== Guanine nucleotide-binding protein G(i) subunit alpha-3 (gnai3), Danio rerio ==

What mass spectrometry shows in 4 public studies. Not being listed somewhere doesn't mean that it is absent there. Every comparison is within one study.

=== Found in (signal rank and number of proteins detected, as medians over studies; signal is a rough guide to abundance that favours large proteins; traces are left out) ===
- sperm	rank 2800 of 4700 (1 study)
- larva	rank 3700 of 6000 (1 study)
- PAC2 cells	rank 4000 of 6400 (1 study)

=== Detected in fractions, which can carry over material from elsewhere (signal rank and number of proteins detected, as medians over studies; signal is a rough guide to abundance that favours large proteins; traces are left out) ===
- lens, nucleus	rank 180 of 1500 (1 study)
- lens, cortex	rank 350 of 1600 (1 study)

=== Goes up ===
- day 28 (late stationary phase) vs day 4 (early exponential phase), in zebrafish PAC2 embryonic cell line cultured cells: 2.1x (n=3)
- day 18 (early stationary phase) vs day 7 (mid-exponential phase), in zebrafish PAC2 embryonic cell line cultured cells: 1.8x (n=3)

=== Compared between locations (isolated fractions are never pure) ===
- lens nucleus vs lens cortex, in lens of adult wild-type AB zebrafish: 2.6x higher (n=3)